**Epithelial membrane protein 3 (Emp3) in Rattus norvegicus**

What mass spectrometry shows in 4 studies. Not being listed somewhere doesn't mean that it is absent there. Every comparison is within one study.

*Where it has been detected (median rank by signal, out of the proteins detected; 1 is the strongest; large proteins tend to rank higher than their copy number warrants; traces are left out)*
- NR8383 cells [#1300 of 6000 (1 study)]
- bone marrow mesenchymal stromal cells [#1900 of 7300 (1 study)]

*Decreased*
- angiotumoroid (tumor cells plus microvascular fragments) vs tumor cell spheroid, in angiotumoroids of primary rat breast tumor cells co-cultured with adipose-derived microvascular fragments in low-attachment culture vs spheroids of primary rat breast tumor cells grown in low-attachment culture: 2x (n=4)
- 3 days of differentiation vs undifferentiated myoblasts, in membrane-enriched fraction of rat L6 myoblast cell line differentiated into myotubes: 1.4x (n=3)
- 7-day myotubes vs undifferentiated myoblasts, in membrane-enriched fraction of rat L6 myoblast cell line differentiated into myotubes: 1.9x (n=3)